## Proteome of the KURAMOCHI versus OVCAR-3 human high-grade serous ovarian cancer cell lines (rows 1–303 of 2431)

KURAMOCHI and OVCAR-3 (NIH) are human cell lines used as models of high-grade serous ovarian cancer. They were compared by label-free data-independent acquisition mass spectrometry of whole-cell lysates, with KURAMOCHI as the test line. Each was grown in its standard medium: OVCAR-3 in RPMI with 20% serum and added insulin, KURAMOCHI in RPMI with 10% serum.

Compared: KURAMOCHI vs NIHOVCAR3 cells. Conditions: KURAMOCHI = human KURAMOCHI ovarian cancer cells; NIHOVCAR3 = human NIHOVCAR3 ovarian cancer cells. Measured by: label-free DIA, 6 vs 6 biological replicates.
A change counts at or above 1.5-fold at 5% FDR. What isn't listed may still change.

Of 5056 proteins compared, 1318 were higher and 1113 lower in “KURAMOCHI” than in “NIHOVCAR3”.

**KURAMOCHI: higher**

| gene | protein id | protein name | factor | replicates agreeing |
| --- | --- | --- | --- | --- |
| TAGLN | Q01995 | Transgelin | 510× | 6/6 |
| S100A4 | P26447 | Protein S100-A4 | 47× | 6/6 |
| AFAP1L2 | Q8N4X5 | Actin filament-associated protein 1-like 2 | 38× | 6/6 |
| MYL9 | P24844 | Myosin regulatory light polypeptide 9 | 30× | 6/6 |
| BCAT1 | P54687 | Branched-chain-amino-acid aminotransferase, cytosolic | 28× | 6/6 |
| CRABP1 | P29762 | Cellular retinoic acid-binding protein 1 | 24× | 6/6 |
| VIM | P08670 | Vimentin | 21× | 6/6 |
| S100A1 | P23297 | Protein S100-A1 | 21× | 6/6 |
| FKBP10 | Q96AY3 | Peptidyl-prolyl cis-trans isomerase FKBP10 | 17× | 6/6 |
| ISG15 | P05161 | Ubiquitin-like protein ISG15 | 15× | 6/6 |
| RBP1 | P09455 | Retinol-binding protein 1 | 15× | 6/6 |
| NUBPL | Q8TB37 | Iron-sulfur cluster transfer protein NUBPL | 14× | 6/6 |
| ARFGAP3 | Q9NP61 | ADP-ribosylation factor GTPase-activating protein 3 | 14× | 6/6 |
| GSTM1/GSTM2/GSTM4 | P09488 | Glutathione S-transferase Mu 1 | 14× | 6/6 |
| ACTA2/ACTG2 | P62736 | Actin, aortic smooth muscle | 13× | 6/6 |
| ANXA6 | P08133 | Annexin A6 | 13× | 6/6 |
| ALDH2 | P05091 | Aldehyde dehydrogenase, mitochondrial | 13× | 6/6 |
| TMEM65 | Q6PI78 | Transmembrane protein 65 | 12× | 6/6 |
| APLP2 | Q06481 | Amyloid beta precursor like protein 2 | 12× | 6/6 |
| SNCA | P37840 | Alpha-synuclein | 11× | 6/6 |
| P3H1 | Q32P28 | Prolyl 3-hydroxylase 1 | 11× | 6/6 |
| BCAM | P50895 | Basal cell adhesion molecule | 11× | 6/6 |
| SULT1A1 | P50225 | Sulfotransferase 1A1 | 11× | 6/6 |
| BASP1 | P80723 | Brain acid soluble protein 1 | 11× | 6/6 |
| PODXL | O00592 | Podocalyxin | 10× | 6/6 |
| QPRT | Q15274 | Nicotinate-nucleotide pyrophosphorylase [carboxylating] | 10× | 6/6 |
| CALD1 | Q05682 | Caldesmon | 10× | 6/6 |
| FLNC | Q14315 | Filamin-C | 9.8× | 6/6 |
| C1orf198 | Q9H425 | Uncharacterized protein C1orf198 | 9.7× | 6/6 |
| SDCBP | O00560 | Syntenin-1 | 9.6× | 6/6 |
| CALU | O43852 | Calumenin | 9.4× | 6/6 |
| SELENBP1 | Q13228 | Methanethiol oxidase | 9.2× | 6/6 |
| FBXO2 | Q9UK22 | F-box only protein 2 | 9.1× | 6/6 |
| KRAS | P01116 | GTPase KRas | 9× | 6/6 |
| LGALS1 | P09382 | Galectin-1 | 9× | 6/6 |
| ALDH4A1 | P30038 | Delta-1-pyrroline-5-carboxylate dehydrogenase, mitochondrial | 9× | 6/6 |
| RSU1 | Q15404 | Ras suppressor protein 1 | 8.9× | 6/6 |
| IFITM3 | Q01628 | Interferon-induced transmembrane protein 3 | 8.8× | 6/6 |
| MAP1B | P46821 | Microtubule-associated protein 1B | 8.8× | 6/6 |
| DAP | P51397 | Death-associated protein 1 | 8.7× | 6/6 |
| STOM | P27105 | Stomatin | 8.6× | 6/6 |
| HLA-B | P01889 | HLA class I histocompatibility antigen, B alpha chain | 8.3× | 6/6 |
| VASN | Q6EMK4 | Vasorin | 8.3× | 6/6 |
| TRIP6 | Q15654 | Thyroid receptor-interacting protein 6 | 8.2× | 6/6 |
| GLS | O94925 | Glutaminase kidney isoform, mitochondrial | 8.1× | 6/6 |
| WLS | Q5T9L3 | Protein wntless homolog | 8× | 6/6 |
| FN1 | P02751 | Fibronectin | 8× | 6/6 |
| AKR1B1 | P15121 | Aldo-keto reductase family 1 member B1 | 7.9× | 6/6 |
| MSLN | Q13421 | Mesothelin | 7.9× | 6/6 |
| GLIPR2 | Q9H4G4 | Golgi-associated plant pathogenesis-related protein 1 | 7.7× | 6/6 |
| AKR7A2 | O43488 | Aflatoxin B1 aldehyde reductase member 2 | 7.7× | 6/6 |
| FNDC3A | Q9Y2H6 | Fibronectin type-III domain-containing protein 3A | 7.7× | 6/6 |
| DHRS1 | Q96LJ7 | Dehydrogenase/reductase SDR family member 1 | 7.6× | 6/6 |
| ACADVL | P49748 | Very long-chain specific acyl-CoA dehydrogenase, mitochondrial | 7.4× | 6/6 |
| AKR1B10 | O60218 | Aldo-keto reductase family 1 member B10 | 7.2× | 6/6 |
| SYNPO | Q8N3V7 | Synaptopodin | 7.2× | 6/6 |
| SEC24D | O94855 | Protein transport protein Sec24D | 7.1× | 6/6 |
| GSTM2 | P28161 | Glutathione S-transferase Mu 2 | 7.1× | 6/6 |
| VKORC1 | Q9BQB6 | Vitamin K epoxide reductase complex subunit 1 | 7.1× | 6/6 |
| GALE | Q14376 | UDP-glucose 4-epimerase | 7.1× | 6/6 |
| HSPA2 | P54652 | Heat shock-related 70 kDa protein 2 | 7× | 6/6 |
| TP53I11 | O14683 | Tumor protein p53-inducible protein 11 | 7× | 6/6 |
| MYH10 | P35580 | Myosin-10 | 7× | 6/6 |
| BLVRB | P30043 | Flavin reductase (NADPH) | 7× | 6/6 |
| ATP2B4 | P23634 | Plasma membrane calcium-transporting ATPase 4 | 6.9× | 6/6 |
| DPYSL2 | Q16555 | Dihydropyrimidinase-related protein 2 | 6.9× | 6/6 |
| EPB41L5 | Q9HCM4 | Band 4.1-like protein 5 | 6.8× | 6/6 |
| IDH2 | P48735 | Isocitrate dehydrogenase [NADP], mitochondrial | 6.8× | 6/6 |
| ZYX | Q15942 | Zyxin | 6.7× | 6/6 |
| PLOD2 | O00469 | Procollagen-lysine,2-oxoglutarate 5-dioxygenase 2 | 6.7× | 6/6 |
| SVIL | O95425 | Supervillin | 6.7× | 6/6 |
| CAV1 | Q03135 | Caveolin-1 | 6.6× | 6/6 |
| AGAP3 | Q96P47 | Arf-GAP with GTPase, ANK repeat and PH domain-containing protein 3 | 6.6× | 6/6 |
| HIBADH | P31937 | 3-hydroxyisobutyrate dehydrogenase, mitochondrial | 6.5× | 6/6 |
| ARSA | P15289 | Arylsulfatase A | 6.5× | 6/6 |
| CAPN2 | P17655 | Calpain-2 catalytic subunit | 6.5× | 6/6 |

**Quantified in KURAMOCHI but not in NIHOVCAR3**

| gene name | accession | protein name | replicates detected |
| --- | --- | --- | --- |
| H1-5 | P16401 | Histone H1.5 | 6/6 |
| MX1 | P20591 | Interferon-induced GTP-binding protein Mx1 | 6/6 |
| IGFBP7 | Q16270 | Insulin-like growth factor-binding protein 7 | 6/6 |
| DPP4 | P27487 | Dipeptidyl peptidase 4 | 6/6 |
| COL3A1 | P02461 | Collagen alpha-1(III) chain | 6/6 |
| RCN3 | Q96D15 | Reticulocalbin-3 | 6/6 |
| PDLIM4 | P50479 | PDZ and LIM domain protein 4 | 6/6 |
| KLRG2 | A4D1S0 | Killer cell lectin-like receptor subfamily G member 2 | 6/6 |
| MTMR2 | Q13614 | Phosphatidylinositol-3,5-bisphosphate 3-phosphatase MTMR2 | 5/6 |
| TSPYL5 | Q86VY4 | Testis-specific Y-encoded-like protein 5 | 6/6 |
| SLIT3 | O75094 | Slit homolog 3 protein | 6/6 |
| BST2 | Q10589 | Bone marrow stromal antigen 2 | 6/6 |
| EHD2 | Q9NZN4 | EH domain-containing protein 2 | 6/6 |
| PLPP3 | O14495 | Phospholipid phosphatase 3 | 6/6 |
| IFI44 | Q8TCB0 | Interferon-induced protein 44 | 6/6 |
| PITPNM1 | O00562 | Membrane-associated phosphatidylinositol transfer protein 1 | 6/6 |
| LIMS3/LIMS4 | P0CW19 | LIM and senescent cell antigen-like-containing domain protein 3 | 6/6 |
| CMBL | Q96DG6 | Carboxymethylenebutenolidase homolog | 5/6 |
| IFI44L | Q53G44 | Interferon-induced protein 44-like | 6/6 |
| ITM2C | Q9NQX7 | Integral membrane protein 2C | 6/6 |
| THY1 | P04216 | Thy-1 membrane glycoprotein | 6/6 |
| MMP14 | P50281 | Matrix metalloproteinase-14 | 6/6 |
| ABR | Q12979 | Active breakpoint cluster region-related protein | 6/6 |
| TPPP3 | Q9BW30 | Tubulin polymerization-promoting protein family member 3 | 6/6 |
| NRBP2 | Q9NSY0 | Nuclear receptor-binding protein 2 | 6/6 |
| ETFRF1 | Q6IPR1 | Electron transfer flavoprotein regulatory factor 1 | 6/6 |
| NUMBL | Q9Y6R0 | Numb-like protein | 6/6 |
| BCL7C | Q8WUZ0 | B-cell CLL/lymphoma 7 protein family member C | 6/6 |
| ABAT | P80404 | 4-aminobutyrate aminotransferase, mitochondrial | 6/6 |
| PTER | Q96BW5 | N-acetyltaurine hydrolase | 6/6 |
| SORBS2 | O94875 | Sorbin and SH3 domain-containing protein 2 | 6/6 |
| VAMP2 | P63027 | Vesicle-associated membrane protein 2 | 6/6 |
| UBA7 | P41226 | Ubiquitin-like modifier-activating enzyme 7 | 6/6 |
| SULF1 | Q8IWU6 | Extracellular sulfatase Sulf-1 | 6/6 |
| TGFB1I1 | O43294 | Transforming growth factor beta-1-induced transcript 1 protein | 6/6 |
| PLCG2 | P16885 | 1-phosphatidylinositol 4,5-bisphosphate phosphodiesterase gamma-2 | 6/6 |
| SORBS1 | Q9BX66 | Sorbin and SH3 domain-containing protein 1 | 6/6 |
| ARHGEF12 | Q9NZN5 | Rho guanine nucleotide exchange factor 12 | 6/6 |
| PGM5 | Q15124 | Phosphoglucomutase-like protein 5 | 6/6 |
| RXRB | P28702 | Retinoic acid receptor RXR-beta | 5/6 |
| PAPSS2 | O95340 | Bifunctional 3'-phosphoadenosine 5'-phosphosulfate synthase 2 | 6/6 |
| STING1 | Q86WV6 | Stimulator of interferon genes protein | 6/6 |
| CRAT | P43155 | Carnitine O-acetyltransferase | 6/6 |
| CYBRD1 | Q53TN4 | Plasma membrane ascorbate-dependent reductase CYBRD1 | 6/6 |
| PTPRS | Q13332 | Receptor-type tyrosine-protein phosphatase S | 6/6 |
| PHC2 | Q8IXK0 | Polyhomeotic-like protein 2 | 5/6 |
| SRR | Q9GZT4 | Serine racemase | 6/6 |
| AP1S2 | P56377 | AP-1 complex subunit sigma-2 | 6/6 |
| PIEZO1 | Q92508 | Piezo-type mechanosensitive ion channel component 1 | 6/6 |
| PARP4 | Q9UKK3 | Protein mono-ADP-ribosyltransferase PARP4 | 6/6 |
| TENM4 | Q6N022 | Teneurin-4 | 6/6 |
| CLCN7 | P51798 | H(+)/Cl(-) exchange transporter 7 | 6/6 |
| FBLN1 | P23142 | Fibulin-1 | 5/6 |
| CCDC127 | Q96BQ5 | Coiled-coil domain-containing protein 127 | 5/6 |
| QNG1 | Q5T6V5 | Queuosine 5'-phosphate N-glycosylase/hydrolase | 5/6 |
| RHPN1 | Q8TCX5 | Rhophilin-1 | 5/6 |
| SPRYD7 | Q5W111 | SPRY domain-containing protein 7 | 6/6 |
| NNMT | P40261 | Nicotinamide N-methyltransferase | 6/6 |
| PPP1R12B | O60237 | Protein phosphatase 1 regulatory subunit 12B | 6/6 |
| RTN2 | O75298 | Reticulon-2 | 6/6 |
| RMND5A | Q9H871 | E3 ubiquitin-protein transferase RMND5A | 5/6 |
| PTS | Q03393 | 6-pyruvoyl tetrahydrobiopterin synthase | 6/6 |
| FKBP7 | Q9Y680 | Peptidyl-prolyl cis-trans isomerase FKBP7 | 6/6 |
| SPATA20 | Q8TB22 | Spermatogenesis-associated protein 20 | 6/6 |
| SELENOM | Q8WWX9 | Selenoprotein M | 6/6 |
| B4GAT1 | O43505 | Beta-1,4-glucuronyltransferase 1 | 6/6 |
| JPH2 | Q9BR39 | Junctophilin-2 | 6/6 |
| CCNYL1 | Q8N7R7 | Cyclin-Y-like protein 1 | 6/6 |
| SYNC | Q9H7C4 | Syncoilin | 6/6 |
| NEO1 | Q92859 | Neogenin | 6/6 |
| DAB2 | P98082 | Disabled homolog 2 | 6/6 |
| PDE6D | O43924 | Retinal rod rhodopsin-sensitive cGMP 3',5'-cyclic phosphodiesterase subunit delta | 6/6 |
| CLYBL | Q8N0X4 | Citramalyl-CoA lyase, mitochondrial | 6/6 |
| DDX60 | Q8IY21 | Probable ATP-dependent RNA helicase DDX60 | 6/6 |
| DGKA | P23743 | Diacylglycerol kinase alpha | 6/6 |
| IFIT3 | O14879 | Interferon-induced protein with tetratricopeptide repeats 3 | 6/6 |

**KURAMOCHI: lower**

| symbol | accession | name | factor | replicates agreeing |
| --- | --- | --- | --- | --- |
| CKMT1A | P12532 | Creatine kinase U-type, mitochondrial | 27× | 5/5 |
| ASNS | P08243 | Asparagine synthetase [glutamine-hydrolyzing] | 21× | 6/6 |
| CNNM4 | Q6P4Q7 | Metal transporter CNNM4 | 20× | 2/2 |
| SCD5 | Q86SK9 | Stearoyl-CoA desaturase 5 | 17× | 2/2 |
| CA2 | P00918 | Carbonic anhydrase 2 | 17× | 6/6 |
| FCHO2 | Q0JRZ9 | F-BAR domain only protein 2 | 14× | 6/6 |
| SLC34A2 | O95436 | Sodium-dependent phosphate transport protein 2B | 13× | 6/6 |
| ESF1 | Q9H501 | ESF1 homolog | 12× | 2/2 |
| KIAA1143 | Q96AT1 | Uncharacterized protein KIAA1143 | 11× | 3/3 |
| PLEKHF1 | Q96S99 | Pleckstrin homology domain-containing family F member 1 | 10× | 4/4 |
| KRT19 | P08727 | Keratin, type I cytoskeletal 19 | 9× | 6/6 |
| MORF4L2 | Q15014 | Mortality factor 4-like protein 2 | 8.8× | 4/4 |
| LGALS3 | P17931 | Galectin-3 | 8.8× | 6/6 |
| H1-10 | Q92522 | Histone H1.10 | 8.7× | 6/6 |
| LAD1 | O00515 | Ladinin-1 | 8.6× | 6/6 |
| OCLN | Q16625 | Occludin | 8.5× | 3/3 |
| LDAH | Q9H6V9 | Lipid droplet-associated hydrolase | 8.4× | 4/4 |
| CLNS1A | P54105 | Methylosome subunit pICln | 8.1× | 6/6 |
| RSF1 | Q96T23 | Remodeling and spacing factor 1 | 7.8× | 6/6 |
| LNPEP | Q9UIQ6 | Leucyl-cystinyl aminopeptidase | 7.7× | 6/6 |
| BID | P55957 | BH3-interacting domain death agonist | 7.6× | 6/6 |
| MBOAT7 | Q96N66 | Membrane-bound acylglycerophosphatidylinositol O-acyltransferase MBOAT7 | 7.4× | 6/6 |
| PTGR1 | Q14914 | Prostaglandin reductase 1 | 7.2× | 6/6 |
| LRCH2 | Q5VUJ6 | Leucine-rich repeat and calponin homology domain-containing protein 2 | 6.7× | 3/3 |
| PAK1 | Q13153 | Serine/threonine-protein kinase PAK 1 | 6.7× | 6/6 |
| C19orf47 | Q8N9M1 | Uncharacterized protein C19orf47 | 6.6× | 6/6 |
| PRIM1 | P49642 | DNA primase small subunit | 6.5× | 2/2 |
| NOP53 | Q9NZM5 | Ribosome biogenesis protein NOP53 | 6.3× | 2/2 |
| OCIAD2 | Q56VL3 | OCIA domain-containing protein 2 | 6.3× | 6/6 |
| FAR1 | Q8WVX9 | Fatty acyl-CoA reductase 1 | 6.1× | 2/2 |
| PTTG1/PTTG2 | O95997 | Securin | 5.8× | 6/6 |
| SMARCAD1 | Q9H4L7 | SWI/SNF-related matrix-associated actin-dependent regulator of chromatin subfamily A containing DEAD/H box 1 | 5.7× | 3/3 |
| RGS10 | O43665 | Regulator of G-protein signaling 10 | 5.6× | 5/5 |
| CDK4 | P11802 | Cyclin-dependent kinase 4 | 5.6× | 6/6 |
| CISD1 | Q9NZ45 | CDGSH iron-sulfur domain-containing protein 1 | 5.6× | 4/4 |
| ISOC1 | Q96CN7 | Isochorismatase domain-containing protein 1 | 5.5× | 3/3 |
| ENDOG | Q14249 | Endonuclease G, mitochondrial | 5.5× | 5/5 |
| HMGB3 | O15347 | High mobility group protein B3 | 5.5× | 6/6 |
| CPM | P14384 | Carboxypeptidase M | 5.4× | 4/4 |
| MACROH2A2 | Q9P0M6 | Core histone macro-H2A.2 | 5.4× | 3/3 |
| DLGAP5 | Q15398 | Disks large-associated protein 5 | 5.3× | 4/4 |
| MPLKIP | Q8TAP9 | M-phase-specific PLK1-interacting protein | 5.3× | 5/5 |
| YBX3 | P16989 | Y-box-binding protein 3 | 5.2× | 6/6 |
| PWP2 | Q15269 | Periodic tryptophan protein 2 homolog | 5.2× | 6/6 |
| FASN | P49327 | Fatty acid synthase | 5.1× | 6/6 |
| KPNA2 | P52292 | Importin subunit alpha-1 | 5× | 6/6 |
| UMPS | P11172 | Uridine 5'-monophosphate synthase | 5× | 6/6 |
| ALG8 | Q9BVK2 | Dolichyl pyrophosphate Glc1Man9GlcNAc2 alpha-1,3-glucosyltransferase | 5× | 6/6 |
| KIFBP | Q96EK5 | KIF-binding protein | 5× | 5/5 |
| COIL | P38432 | Coilin | 5× | 6/6 |
| PTRH2 | Q9Y3E5 | Peptidyl-tRNA hydrolase 2, mitochondrial | 5× | 6/6 |
| AFAP1 | Q8N556 | Actin filament-associated protein 1 | 4.9× | 6/6 |
| SPON1 | Q9HCB6 | Spondin-1 | 4.9× | 6/6 |
| DTD1 | Q8TEA8 | D-aminoacyl-tRNA deacylase 1 | 4.9× | 6/6 |
| WDR36 | Q8NI36 | WD repeat-containing protein 36 | 4.8× | 6/6 |
| CDK11A | Q9UQ88 | Cyclin-dependent kinase 11A | 4.8× | 2/2 |
| TSEN34 | Q9BSV6 | tRNA-splicing endonuclease subunit Sen34 | 4.7× | 6/6 |
| SPINT2 | O43291 | Kunitz-type protease inhibitor 2 | 4.7× | 6/6 |
| SRFBP1 | Q8NEF9 | Serum response factor-binding protein 1 | 4.6× | 4/4 |
| TXNL1 | O43396 | Thioredoxin-like protein 1 | 4.6× | 6/6 |
| DDX21 | Q9NR30 | Nucleolar RNA helicase 2 | 4.6× | 6/6 |
| RBM6 | P78332 | RNA-binding protein 6 | 4.6× | 5/5 |
| LARP4 | Q71RC2 | La-related protein 4 | 4.5× | 6/6 |
| PLD3 | Q8IV08 | 5'-3' exonuclease PLD3 | 4.5× | 6/6 |
| GDAP2 | Q9NXN4 | Ganglioside-induced differentiation-associated protein 2 | 4.5× | 5/5 |
| UBIAD1 | Q9Y5Z9 | UbiA prenyltransferase domain-containing protein 1 | 4.4× | 2/2 |
| NKRF | O15226 | NF-kappa-B-repressing factor | 4.4× | 6/6 |
| JMJD6 | Q6NYC1 | Bifunctional arginine demethylase and lysyl-hydroxylase JMJD6 | 4.4× | 6/6 |
| ZDHHC13 | Q8IUH4 | Palmitoyltransferase ZDHHC13 | 4.3× | 4/4 |
| LENG1 | Q96BZ8 | Leukocyte receptor cluster member 1 | 4.3× | 2/2 |
| ARHGEF16 | Q5VV41 | Rho guanine nucleotide exchange factor 16 | 4.3× | 6/6 |
| NAF1 | Q96HR8 | H/ACA ribonucleoprotein complex non-core subunit NAF1 | 4.3× | 3/3 |
| HMGCS1 | Q01581 | Hydroxymethylglutaryl-CoA synthase, cytoplasmic | 4.3× | 6/6 |
| CLIC5 | Q9NZA1 | Chloride intracellular channel protein 5 | 4.3× | 5/5 |
| CAT | P04040 | Catalase | 4.3× | 6/6 |

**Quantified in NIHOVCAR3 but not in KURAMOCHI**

| gene name | protein id | protein | replicates detected |
| --- | --- | --- | --- |
| KRT7 | P08729 | Keratin, type II cytoskeletal 7 | 6/6 |
| ALPP | P05187 | Alkaline phosphatase, placental type | 6/6 |
| H1-3 | P16402 | Histone H1.3 | 6/6 |
| IL18 | Q14116 | Interleukin-18 | 6/6 |
| PRKAR2A | P13861 | cAMP-dependent protein kinase type II-alpha regulatory subunit | 6/6 |
| MUC16 | Q8WXI7 | Mucin-16 | 6/6 |
| RAB25 | P57735 | Ras-related protein Rab-25 | 6/6 |
| CRIP1 | P50238 | Cysteine-rich protein 1 | 6/6 |
| TAOK3 | Q9H2K8 | Serine/threonine-protein kinase TAO3 | 6/6 |
| PKP3 | Q9Y446 | Plakophilin-3 | 6/6 |
| ESRP1 | Q6NXG1 | Epithelial splicing regulatory protein 1 | 6/6 |
| CPVL | Q9H3G5 | Probable serine carboxypeptidase CPVL | 6/6 |
| HCK | P08631 | Tyrosine-protein kinase HCK | 6/6 |
| TRHDE | Q9UKU6 | Thyrotropin-releasing hormone-degrading ectoenzyme | 6/6 |
| CLDN6 | P56747 | Claudin-6 | 6/6 |
| SPINT1 | O43278 | Kunitz-type protease inhibitor 1 | 6/6 |
| CDH1 | P12830 | Cadherin-1 | 6/6 |
| LENG9 | Q96B70 | Leukocyte receptor cluster member 9 | 6/6 |
| ACAA1 | P09110 | 3-ketoacyl-CoA thiolase, peroxisomal | 6/6 |
| IGFBP3 | P17936 | Insulin-like growth factor-binding protein 3 | 6/6 |
| MACC1 | Q6ZN28 | Metastasis-associated in colon cancer protein 1 | 6/6 |
| FADS2 | O95864 | Acyl-CoA 6-desaturase | 6/6 |
| HID1 | Q8IV36 | Protein HID1 | 6/6 |
| AK6 | Q9Y3D8 | Adenylate kinase isoenzyme 6 | 6/6 |
| USP3 | Q9Y6I4 | Ubiquitin carboxyl-terminal hydrolase 3 | 6/6 |
| NOS1 | P29475 | Nitric oxide synthase 1 | 6/6 |
| ACSS1 | Q9NUB1 | Acetyl-coenzyme A synthetase 2-like, mitochondrial | 6/6 |
| OPLAH | O14841 | 5-oxoprolinase | 5/6 |
| SVIP | Q8NHG7 | Small VCP/p97-interacting protein | 5/6 |
| TSEN15 | Q8WW01 | tRNA-splicing endonuclease subunit Sen15 | 6/6 |
| PYCARD | Q9ULZ3 | Apoptosis-associated speck-like protein containing a CARD | 6/6 |
| NOG | Q13253 | Noggin | 5/6 |
| ELOVL7 | A1L3X0 | Very long chain fatty acid elongase 7 | 5/6 |
| AVL9 | Q8NBF6 | Late secretory pathway protein AVL9 homolog | 5/6 |
| SPOCK2 | Q92563 | Testican-2 | 6/6 |
| TTC39C | Q8N584 | Tetratricopeptide repeat protein 39C | 6/6 |
| SDC1 | P18827 | Syndecan-1 | 6/6 |
| TRADD | Q15628 | Tumor necrosis factor receptor type 1-associated DEATH domain protein | 5/6 |
| MMADHC | Q9H3L0 | Cobalamin trafficking protein CblD | 5/6 |
| TRIM21 | P19474 | E3 ubiquitin-protein ligase TRIM21 | 5/6 |
| ANKRD52 | Q8NB46 | Serine/threonine-protein phosphatase 6 regulatory ankyrin repeat subunit C | 6/6 |
| RAB11FIP4 | Q86YS3 | Rab11 family-interacting protein 4 | 6/6 |
| ETNK1 | Q9HBU6 | Ethanolamine kinase 1 | 6/6 |
| NUDT12 | Q9BQG2 | NAD-capped RNA hydrolase NUDT12 | 6/6 |
| RBP7 | Q96R05 | Retinoid-binding protein 7 | 6/6 |
| PLPP2 | O43688 | Phospholipid phosphatase 2 | 5/6 |
| ARHGDIB | P52566 | Rho GDP-dissociation inhibitor 2 | 6/6 |
| GDAP1 | Q8TB36 | Ganglioside-induced differentiation-associated protein 1 | 6/6 |
| ARMCX1 | Q9P291 | Armadillo repeat-containing X-linked protein 1 | 5/6 |
| UPK3BL1/UPK3BL2 | B0FP48 | Uroplakin-3b-like protein 1 | 6/6 |
| RETSAT | Q6NUM9 | All-trans-retinol 13,14-reductase | 6/6 |
| CD74 | P04233 | HLA class II histocompatibility antigen gamma chain | 6/6 |
| PPP1R14A | Q96A00 | Protein phosphatase 1 regulatory subunit 14A | 6/6 |
| SYK | P43405 | Tyrosine-protein kinase SYK | 6/6 |
| MAP3K9 | P80192 | Mitogen-activated protein kinase kinase kinase 9 | 5/6 |
| RGS20 | O76081 | Regulator of G-protein signaling 20 | 6/6 |
| CIB1 | Q99828 | Calcium and integrin-binding protein 1 | 6/6 |
| ACAD11 | Q709F0 | Acyl-CoA dehydrogenase family member 11 | 5/6 |
| BAG1 | Q99933 | BAG family molecular chaperone regulator 1 | 5/6 |
| PLCB4 | Q15147 | 1-phosphatidylinositol 4,5-bisphosphate phosphodiesterase beta-4 | 6/6 |
| IRS2 | Q9Y4H2 | Insulin receptor substrate 2 | 6/6 |
| SLC39A14 | Q15043 | Metal cation symporter ZIP14 | 6/6 |
| MPP7 | Q5T2T1 | MAGUK p55 subfamily member 7 | 6/6 |
| RBM15B | Q8NDT2 | Putative RNA-binding protein 15B | 5/6 |
| LONP2 | Q86WA8 | Lon protease homolog 2, peroxisomal | 6/6 |
| CEBPB | P17676 | CCAAT/enhancer-binding protein beta | 6/6 |
| FAT2 | Q9NYQ8 | Protocadherin Fat 2 | 6/6 |
| RIOK3 | O14730 | Serine/threonine-protein kinase RIO3 | 6/6 |
| TFCP2 | Q12800 | Alpha-globin transcription factor CP2 | 6/6 |
| CEND1 | Q8N111 | Cell cycle exit and neuronal differentiation protein 1 | 6/6 |
| TMEM132A | Q24JP5 | Transmembrane protein 132A | 5/6 |
| CCNB1 | P14635 | G2/mitotic-specific cyclin-B1 | 6/6 |
| LGALS9 | O00182 | Galectin-9 | 5/6 |
| PRR11 | Q96HE9 | Proline-rich protein 11 | 6/6 |
| SPAG5 | Q96R06 | Sperm-associated antigen 5 | 6/6 |
| GRHL2 | Q6ISB3 | Grainyhead-like protein 2 homolog | 6/6 |

KURAMOCHI is rich in mesenchymal and smooth-muscle-type proteins, with transgelin, vimentin, S100A4, MYL9 and ACTA2/ACTG2 much higher. OVCAR-3 shows a more epithelial profile: keratin 7, MUC16 (the CA125 antigen), ESRP1, RAB25 and plakophilin-3 were detected only there, and keratin 19, occludin and ladinin-1 are higher. Part of the difference may reflect the richer serum and insulin in the OVCAR-3 medium.